**Sus scrofa acyl-protein thioesterase 1 (XP_020945028.1)**

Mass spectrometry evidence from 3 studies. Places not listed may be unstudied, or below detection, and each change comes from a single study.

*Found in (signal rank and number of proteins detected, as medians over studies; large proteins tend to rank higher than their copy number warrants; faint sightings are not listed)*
  heart [#560 of 1300 (2 studies, 480 to 650)]
  muscle satellite cells [#910 of 2700 (1 study)]
  skeletal muscle (thigh) [#800 of 1700 (1 study)]
  biceps femoris muscle [#600 of 910 (1 study)]
  skeletal muscle [#880 of 1800 (2 studies, 860 to 900)]
  skeletal muscle (upper arm) [#900 of 1600 (1 study)]

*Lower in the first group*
  DMD exon 52 deletion vs wild type, younger than 1 week [skeletal muscle of domestic pigs]: 1.5× (n=4)